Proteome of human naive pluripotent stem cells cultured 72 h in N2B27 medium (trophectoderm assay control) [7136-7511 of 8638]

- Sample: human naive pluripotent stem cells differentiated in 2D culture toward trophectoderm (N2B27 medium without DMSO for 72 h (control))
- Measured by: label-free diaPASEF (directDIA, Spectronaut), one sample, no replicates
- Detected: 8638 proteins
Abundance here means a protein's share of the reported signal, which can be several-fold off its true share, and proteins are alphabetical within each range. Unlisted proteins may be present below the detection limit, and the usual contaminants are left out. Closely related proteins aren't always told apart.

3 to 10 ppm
symbol	description
ABAT	4-aminobutyrate aminotransferase, mitochondrial
ADAMTS12	A disintegrin and metalloproteinase with thrombospondin motifs 12
ADCY3	Adenylate cyclase type 3
AFTPH	Aftiphilin
AGAP1	Arf-GAP with GTPase, ANK repeat and PH domain-containing protein 1
AGAP3	Arf-GAP with GTPase, ANK repeat and PH domain-containing protein 3
AKT1S1	Proline-rich AKT1 substrate 1
ALCAM	CD166 antigen
ALG10/ALG10B	Dol-P-Glc:Glc(2)Man(9)GlcNAc(2)-PP-Dol alpha-1,2-glucosyltransferase
ALKBH8	tRNA (carboxymethyluridine(34)-5-O)-methyltransferase ALKBH8
ALS2	Alsin
ANAPC11	Anaphase-promoting complex subunit 11
ANGEL1	Protein angel homolog 1
ANKIB1	Ankyrin repeat and IBR domain-containing protein 1
ANKRD9	Ankyrin repeat domain-containing protein 9
AP3S2	AP-3 complex subunit sigma-2
AP5B1	AP-5 complex subunit beta-1
APC	Adenomatous polyposis coli protein
ARG2	Arginase-2, mitochondrial
ARHGAP39	Rho GTPase-activating protein 39
ARHGAP4	Rho GTPase-activating protein 4
ARL5A	ADP-ribosylation factor-like protein 5A
ARSB	Arylsulfatase B
ARSK	Arylsulfatase K
ARSL	Arylsulfatase L
ASF1A	Histone chaperone ASF1A
ASF1B	Histone chaperone ASF1B
ATF2	Cyclic AMP-dependent transcription factor ATF-2
AZI2	5-azacytidine-induced protein 2
B4GALT3	Beta-1,4-galactosyltransferase 3
BAG1	BAG family molecular chaperone regulator 1
BLZF1	Golgin-45
BNIP3	BCL2/adenovirus E1B 19 kDa protein-interacting protein 3
BPGM	Bisphosphoglycerate mutase
BRCA2	Breast cancer type 2 susceptibility protein
BRF2	Transcription factor IIIB 50 kDa subunit
BRWD3	Bromodomain and WD repeat-containing protein 3
C19orf12	Protein C19orf12
C4orf33	UPF0462 protein C4orf33
C7orf25	UPF0415 protein C7orf25
CALB1	Calbindin
CAMKK1	Calcium/calmodulin-dependent protein kinase kinase 1
CAMKK2	Calcium/calmodulin-dependent protein kinase kinase 2
CASKIN2	Caskin-2
CASP8AP2	CASP8-associated protein 2
CASP9	Caspase-9
CCDC136	Coiled-coil domain-containing protein 136
CCN2	CCN family member 2
CCND3	G1/S-specific cyclin-D3
CDC42SE1	CDC42 small effector protein 1
CDKN1C	Cyclin-dependent kinase inhibitor 1C
CEBPA	CCAAT/enhancer-binding protein alpha
CELSR2	Cadherin EGF LAG seven-pass G-type receptor 2
CENPT	Centromere protein T
CFAP97	Cilia- and flagella-associated protein 97
CHDH	Choline dehydrogenase, mitochondrial
CKS2	Cyclin-dependent kinases regulatory subunit 2
CLN5	Bis(monoacylglycero)phosphate synthase CLN5
CNOT8	CCR4-NOT transcription complex subunit 8
COA1	Cytochrome c oxidase assembly factor 1 homolog
COL9A3	Collagen alpha-3(IX) chain
COMMD6	COMM domain-containing protein 6
COQ10B	Coenzyme Q-binding protein COQ10 homolog B, mitochondrial
COQ7	NADPH-dependent 3-demethoxyubiquinone 3-hydroxylase, mitochondrial
COX10	Protoheme IX farnesyltransferase, mitochondrial
COX19	Cytochrome c oxidase assembly protein COX19
CPAP	Centrosomal P4.1-associated protein
CPEB2	Cytoplasmic polyadenylation element-binding protein 2
CPS1	Carbamoyl-phosphate synthase [ammonia], mitochondrial
CRADD	Death domain-containing protein CRADD
CRLS1	Cardiolipin synthase (CMP-forming)
CRTC1	CREB-regulated transcription coactivator 1
CRTC2	CREB-regulated transcription coactivator 2
CSGALNACT2	Chondroitin sulfate N-acetylgalactosaminyltransferase 2
CTC1	CST complex subunit CTC1
CTDSP2	Carboxy-terminal domain RNA polymerase II polypeptide A small phosphatase 2
CTDSPL	CTD small phosphatase-like protein
CTSH	Pro-cathepsin H
CYTH3	Cytohesin-3
DCAF15	DDB1- and CUL4-associated factor 15
DCAF5	DDB1- and CUL4-associated factor 5
DCAF6	DDB1- and CUL4-associated factor 6
DDX11	ATP-dependent DNA helicase DDX11
DENND4B	DENN domain-containing protein 4B
DEPDC1B	DEP domain-containing protein 1B
DGAT1	Diacylglycerol O-acyltransferase 1
DIP2A	Disco-interacting protein 2 homolog A
DIPK1B	Divergent protein kinase domain 1B
DNAJC14	DnaJ homolog subfamily C member 14
DNAJC6	Auxilin
DNAL1	Dynein axonemal light chain 1
DOCK5	Dedicator of cytokinesis protein 5
DONSON	Protein downstream neighbor of Son
DPM3	Dolichol-phosphate mannosyltransferase subunit 3
DUSP9	Dual specificity protein phosphatase 9
EFNB2	Ephrin-B2
ENTR1	Endosome-associated-trafficking regulator 1
EPB41L4B	Band 4.1-like protein 4B
EPHA2	Ephrin type-A receptor 2
EPHX3	Epoxide hydrolase 3
EPM2AIP1	EPM2A-interacting protein 1
ERAP1	Endoplasmic reticulum aminopeptidase 1
ETV6	Transcription factor ETV6
FAM110A	Protein FAM110A
FAM117A	Protein FAM117A
FAM151A	Protein FAM151A
FANCA	Fanconi anemia group A protein
FANCB	Fanconi anemia group B protein
FANCG	Fanconi anemia group G protein
FBXO33	F-box only protein 33
FBXW4	F-box/WD repeat-containing protein 4
FEM1A	Protein fem-1 homolog A
FES	Tyrosine-protein kinase Fes/Fps
FHL1	Four and a half LIM domains protein 1
FIRRM	FIGNL1-interacting regulator of recombination and mitosis
FIZ1	Flt3-interacting zinc finger protein 1
FOXH1	Forkhead box protein H1
FOXJ3	Forkhead box protein J3
FREM2	FRAS1-related extracellular matrix protein 2
FRMD6	FERM domain-containing protein 6
FSD1	Fibronectin type III and SPRY domain-containing protein 1
FSTL1	Follistatin-related protein 1
FUNDC1	FUN14 domain-containing protein 1
FZD6	Frizzled-6
GALNS	N-acetylgalactosamine-6-sulfatase
GAS6	Growth arrest-specific protein 6
GATA4	Transcription factor GATA-4
GDPGP1	GDP-D-glucose phosphorylase 1
GK5	Glycerol kinase 5
GORASP1	Golgi reassembly-stacking protein 1
GPAT3	Glycerol-3-phosphate acyltransferase 3
GPATCH3	G patch domain-containing protein 3
GREB1L	GREB1-like protein
GTDC1	tRNA-queuosine alpha-mannosyltransferase
GYG2	Glycogenin-2
GZF1	GDNF-inducible zinc finger protein 1
HBP1	HMG box-containing protein 1
HLA-E	HLA class I histocompatibility antigen, alpha chain E
HNMT	Histamine N-methyltransferase
HOMER3	Homer protein homolog 3
HS6ST1	Heparan-sulfate 6-O-sulfotransferase 1
HSPA12A	Heat shock 70 kDa protein 12A
HYAL2	Hyaluronidase-2
HYCC2	Hyccin 2
ICA1	Islet cell autoantigen 1
IFIT5	Interferon-induced protein with tetratricopeptide repeats 5
IFT57	Intraflagellar transport protein 57 homolog
IGSF1	Immunoglobulin superfamily member 1
INO80B	INO80 complex subunit B
IP6K2	Inositol hexakisphosphate kinase 2
ITGB1BP1	Integrin beta-1-binding protein 1
JMJD4	2-oxoglutarate and iron-dependent oxygenase JMJD4
KALRN	Kalirin
KATNIP	Katanin-interacting protein
KCTD21	BTB/POZ domain-containing protein KCTD21
KIF13A	Kinesin-like protein KIF13A
KIF17	Kinesin-like protein KIF17
KIF3C	Kinesin-like protein KIF3C
KIF7	Kinesin-like protein KIF7
KLHL25	Kelch-like protein 25
KLHL9	Kelch-like protein 9
L1CAM	Neural cell adhesion molecule L1
LARP1B	La-related protein 1B
LGALS8	Galectin-8
LGALSL	Galectin-related protein
LIN54	Protein lin-54 homolog
LOC122539214	Zinc finger protein 160-like
LRIG1	Leucine-rich repeats and immunoglobulin-like domains protein 1
LRP10	Low-density lipoprotein receptor-related protein 10
MAF1	Repressor of RNA polymerase III transcription MAF1 homolog
MAGEB1	Melanoma-associated antigen B1
MAGED4	Melanoma-associated antigen D4
MAGI3	Membrane-associated guanylate kinase, WW and PDZ domain-containing protein 3
MAPK6	Mitogen-activated protein kinase 6
MAPK8IP3	C-Jun-amino-terminal kinase-interacting protein 3
MARVELD2	MARVEL domain-containing protein 2
MBLAC2	Acyl-coenzyme A thioesterase MBLAC2
MBTPS1	Membrane-bound transcription factor site-1 protease
MCPH1	Microcephalin
MEGF8	Multiple epidermal growth factor-like domains protein 8
METTL8	tRNA N(3)-cytidine methyltransferase METTL8, mitochondrial
MFSD11	UNC93-like protein MFSD11
MFSD3	Major facilitator superfamily domain-containing protein 3
MFSD8	Major facilitator superfamily domain-containing protein 8
MIB2	E3 ubiquitin-protein ligase MIB2
MINDY2	Ubiquitin carboxyl-terminal hydrolase MINDY-2
MIS12	Protein MIS12 homolog
MKNK1	MAP kinase-interacting serine/threonine-protein kinase 1
MME	Neprilysin
MREG	Melanoregulin
MRM2	rRNA methyltransferase 2, mitochondrial
MTMR3	Phosphatidylinositol-3,5-bisphosphate 3-phosphatase MTMR3
MTMR7	Phosphatidylinositol-3-phosphate phosphatase MTMR7
MYO10	Unconventional myosin-X
NBEAL2	Neurobeachin-like protein 2
NCOA6	Nuclear receptor coactivator 6
NCS1	Neuronal calcium sensor 1
NDUFAF5	Arginine-hydroxylase NDUFAF5, mitochondrial
NDUFAF6	NADH dehydrogenase (ubiquinone) complex I, assembly factor 6
NEIL2	Endonuclease 8-like 2
NEK2	Serine/threonine-protein kinase Nek2
NFE2L1	Endoplasmic reticulum membrane sensor NFE2L1
NHLRC3	NHL repeat-containing protein 3
NKIRAS1	NF-kappa-B inhibitor-interacting Ras-like protein 1
NLRX1	NLR family member X1
NSD2	Histone-lysine N-methyltransferase NSD2
NTN1	Netrin-1
NUAK2	NUAK family SNF1-like kinase 2
OSBPL6	Oxysterol-binding protein-related protein 6
PAAT	ATPase PAAT
PACS2	Phosphofurin acidic cluster sorting protein 2
PANX1	Pannexin-1
PARP14	Protein mono-ADP-ribosyltransferase PARP14
PDLIM3	PDZ and LIM domain protein 3
PET117	Protein PET117 homolog, mitochondrial
PEX12	Peroxisome assembly protein 12
PEX13	Peroxisomal membrane protein PEX13
PHC3	Polyhomeotic-like protein 3
PHETA2	Sesquipedalian-2
PHF12	PHD finger protein 12
PHF20	PHD finger protein 20
PHF20L1	PHD finger protein 20-like protein 1
PHLPP2	PH domain leucine-rich repeat-containing protein phosphatase 2
PIAS3	E3 SUMO-protein ligase PIAS3
PIGL	N-acetylglucosaminyl-phosphatidylinositol de-N-acetylase
PITPNM1	Membrane-associated phosphatidylinositol transfer protein 1
PJA2	E3 ubiquitin-protein ligase Praja-2
PKN3	Serine/threonine-protein kinase N3
PLA2G4A	Cytosolic phospholipase A2
PLCB2	1-phosphatidylinositol 4,5-bisphosphate phosphodiesterase beta-2
PLEKHA7	Pleckstrin homology domain-containing family A member 7
PLEKHG4	Puratrophin-1
PNMT	Phenylethanolamine N-methyltransferase
POLL	DNA polymerase lambda
POLR1H	DNA-directed RNA polymerase I subunit RPA12
POMT1	Protein O-mannosyl-transferase 1
PPIP5K1	Inositol hexakisphosphate and diphosphoinositol-pentakisphosphate kinase 1
PPP1R37	Protein phosphatase 1 regulatory subunit 37
PPP3R1	Calcineurin subunit B type 1
PREX1	Phosphatidylinositol 3,4,5-trisphosphate-dependent Rac exchanger 1 protein
PRKAG2	5'-AMP-activated protein kinase subunit gamma-2
PRKD3	Serine/threonine-protein kinase D3
PRR5	Proline-rich protein 5
PRRX2	Paired mesoderm homeobox protein 2
PRTFDC1	Phosphoribosyltransferase domain-containing protein 1
PSEN2	Presenilin-2
PSENEN	Gamma-secretase subunit PEN-2
PSMB8	Proteasome subunit beta type-8
PTRH1	Peptidyl-tRNA hydrolase
PXMP4	Peroxisomal membrane protein 4
RAB11FIP2	Rab11 family-interacting protein 2
RAB30	Ras-related protein Rab-30
RAB31	Ras-related protein Rab-31
RAB39B	Ras-related protein Rab-39B
RANBP6	Ran-binding protein 6
RBM41	RNA-binding protein 41
RCN2	Reticulocalbin-2
REV1	DNA repair protein REV1
REXO1	RNA exonuclease 1 homolog
RFX2	DNA-binding protein RFX2
RILP	Rab-interacting lysosomal protein
RLIG1	RNA ligase 1
RNF123	E3 ubiquitin-protein ligase RNF123
RNF139	E3 ubiquitin-protein ligase RNF139
RNF216	E3 ubiquitin-protein ligase RNF216
RPE	Ribulose-phosphate 3-epimerase
SCAND1	SCAN domain-containing protein 1
SCARA3	Scavenger receptor class A member 3
SERGEF	Secretion-regulating guanine nucleotide exchange factor
SERPING1	Plasma protease C1 inhibitor
SETD5	Histone-lysine N-methyltransferase SETD5
SETD7	Histone-lysine N-methyltransferase SETD7
SFRP1	Secreted frizzled-related protein 1
SFXN5	Sideroflexin-5
SHANK2	SH3 and multiple ankyrin repeat domains protein 2
SHROOM3	Protein Shroom3
SIRT2	NAD-dependent protein deacetylase sirtuin-2
SIVA1	Apoptosis regulatory protein Siva
SLC12A6	Solute carrier family 12 member 6
SLC25A35	Solute carrier family 25 member 35
SLC29A3	Equilibrative nucleoside transporter 3
SLC35A1	CMP-sialic acid transporter
SLC35A3	UDP-N-acetylglucosamine transporter
SLC35A5	UDP-sugar transporter protein SLC35A5
SLC38A2	Sodium-coupled neutral amino acid symporter 2
SLC5A3	Sodium/myo-inositol cotransporter
SMPD1	Sphingomyelin phosphodiesterase
SNRNP25	U11/U12 small nuclear ribonucleoprotein 25 kDa protein
SNX14	Sorting nexin-14
SNX21	Sorting nexin-21
SOCS1	Suppressor of cytokine signaling 1
SOX4	Transcription factor SOX-4
SOX5	Transcription factor SOX-5
STBD1	Starch-binding domain-containing protein 1
STC2	Stanniocalcin-2
STN1	CST complex subunit STN1
STON1	Stonin-1
SUV39H1	Histone-lysine N-methyltransferase SUV39H1
SYK	Tyrosine-protein kinase SYK
SYNJ1	Synaptojanin-1
TADA2A	Transcriptional adapter 2-alpha
TBC1D12	TBC1 domain family member 12
TBC1D14	TBC1 domain family member 14
TBRG1	Transforming growth factor beta regulator 1
TDRD7	Tudor domain-containing protein 7
TEAD3	Transcriptional enhancer factor TEF-5
TFAP4	Transcription factor AP-4
TFDP2	Transcription factor Dp-2
TFPI2	Tissue factor pathway inhibitor 2
TMC6	Transmembrane channel-like protein 6
TMCC1	Transmembrane and coiled-coil domains protein 1
TMEM14B	Transmembrane protein 14B
TMEM231	Transmembrane protein 231
TMEM59	Transmembrane protein 59
TMT1B	Thiol S-methyltransferase TMT1B
TNFAIP8L1	Tumor necrosis factor alpha-induced protein 8-like protein 1
TNKS	Poly [ADP-ribose] polymerase tankyrase-1
TOR2A	Torsin-2A
TPCN1	Two pore channel protein 1
TRAPPC14	Trafficking protein particle complex subunit 14
TRIM14	Tripartite motif-containing protein 14
TRIM21	E3 ubiquitin-protein ligase TRIM21
TRIM3	Tripartite motif-containing protein 3
TRIM41	E3 ubiquitin-protein ligase TRIM41
TRIM43B/TRIM43	Tripartite motif-containing protein 43B
TRIM58	E3 ubiquitin-protein ligase TRIM58
TRMT13	tRNA:m(4)X modification enzyme TRM13 homolog
TRO	Trophinin
TROAP	Tastin
TTC13	Tetratricopeptide repeat protein 13
TTC33	Tetratricopeptide repeat protein 33
TTYH3	Protein tweety homolog 3
TULP3	Tubby-related protein 3
TWNK	Twinkle mtDNA helicase
TWSG1	Twisted gastrulation protein homolog 1
UBE3D	E3 ubiquitin-protein ligase E3D
UBN1	Ubinuclein-1
UBXN2B	UBX domain-containing protein 2B
UBXN8	UBX domain-containing protein 8
UCK1	Uridine-cytidine kinase 1
UHRF2	E3 ubiquitin-protein ligase UHRF2
ULK3	Serine/threonine-protein kinase ULK3
UNC93B1	Protein unc-93 homolog B1
UVRAG	UV radiation resistance-associated gene protein
VAMP4	Vesicle-associated membrane protein 4
VARS2	Valine--tRNA ligase, mitochondrial
VCPKMT	Protein N-lysine methyltransferase METTL21D
WASF3	Actin-binding protein WASF3
WDR25	WD repeat-containing protein 25
WDR54	WD repeat-containing protein 54
WDTC1	WD and tetratricopeptide repeats protein 1
WLS	Protein wntless homolog
WWC1	Protein KIBRA
ZBED6	Zinc finger BED domain-containing protein 6
ZBTB24	Zinc finger and BTB domain-containing protein 24
ZDHHC18	Palmitoyltransferase ZDHHC18
ZFP1	Zinc finger protein 1 homolog
ZKSCAN2	Zinc finger protein with KRAB and SCAN domains 2
ZMYND11	Zinc finger MYND domain-containing protein 11
ZNF148	Zinc finger protein 148
ZNF254	Zinc finger protein 254
ZNF267	Zinc finger protein 267
ZNF296	Zinc finger protein 296
ZNF3	Zinc finger protein 3
ZNF320	Zinc finger protein 320
ZNF331	Zinc finger protein 331
ZNF398	Zinc finger protein 398
ZNF564	Zinc finger protein 564
ZNF566	Zinc finger protein 566
ZNF627	Zinc finger protein 627
ZNF655	Zinc finger protein 655
ZNF689	Zinc finger protein 689
ZNF716	Zinc finger protein 716
ZNF784	Zinc finger protein 784
ZRSR2	U2 small nuclear ribonucleoprotein auxiliary factor 35 kDa subunit-related protein 2
ZSWIM1	Zinc finger SWIM domain-containing protein 1